# Metabolite changes after a 3 h etoposide exposure in PRDX1-deficient human U2OS cells

U2OS cells lacking peroxiredoxin 1 (PRDX1) after CRISPR editing were exposed to 1 µM etoposide for 3 h and harvested directly. They were compared with untreated PRDX1-deficient cells. Etoposide poisons topoisomerase II and causes DNA double-strand breaks. Metabolites were measured with a targeted triple quadrupole panel.

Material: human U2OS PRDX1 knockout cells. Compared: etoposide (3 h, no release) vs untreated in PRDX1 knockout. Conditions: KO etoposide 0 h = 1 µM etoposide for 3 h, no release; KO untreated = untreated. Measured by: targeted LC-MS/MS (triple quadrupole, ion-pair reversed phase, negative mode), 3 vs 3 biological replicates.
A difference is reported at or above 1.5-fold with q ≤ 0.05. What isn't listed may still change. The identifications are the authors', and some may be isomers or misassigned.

Of 124 compounds tested, 4 were higher and 2 lower in “KO etoposide 0 h” than in “KO untreated”.

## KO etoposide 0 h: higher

| Molecule | Fold | Replicates agreeing |
| --- | --- | --- |
| AMP | 2.5× | 3/3 |
| UMP | 2.3× | 3/3 |
| CMP | 2× | 3/3 |
| Fructose 1,6-bisphosphate | 1.7× | 3/3 |

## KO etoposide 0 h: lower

| Name | Fold | Replicates agreeing |
| --- | --- | --- |
| ITP | 1.7× | 3/3 |
| Ketovaleric acid | 1.7× | 3/3 |

AMP, UMP and CMP rise together with fructose 1,6-bisphosphate, while ITP and ketovaleric acid fall. These cells are an edited pool that may retain some PRDX1.